**Proteasome component Ecm29 N-terminal domain-containing protein (ecps-1), Caenorhabditis elegans**

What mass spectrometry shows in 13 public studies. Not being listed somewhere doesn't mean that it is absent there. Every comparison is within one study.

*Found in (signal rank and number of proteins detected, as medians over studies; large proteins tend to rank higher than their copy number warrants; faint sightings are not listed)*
* embryo; no. 620 of 1900 (1 study)
* whole animal; no. 1300 of 5000 (3 studies, 1100 to 1500)
* whole worm; no. 720 of 1400 (1 study)
* whole body; no. 900 of 1800 (3 studies, 550 to 2100)
* whole organism; no. 2000 of 5100 (3 studies, 1300 to 2400)
* gonad; no. 1500 of 2500 (1 study)

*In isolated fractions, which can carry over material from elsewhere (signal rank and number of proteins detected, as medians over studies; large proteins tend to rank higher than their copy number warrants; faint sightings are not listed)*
* whole animal, insoluble fraction; no. 790 of 3900 (1 study)
* whole animal, polysomes; no. 810 of 2900 (1 study)

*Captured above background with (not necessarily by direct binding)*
* UFD-3 TurboID pull-down vs no TurboID control [streptavidin pull-downs from Caenorhabditis elegans worms]: 2.7-fold (n=3)

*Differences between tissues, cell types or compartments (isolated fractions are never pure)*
* gonad vs intestine, tissue pooled from five worms [Caenorhabditis elegans]: 6.2-fold higher (n=4)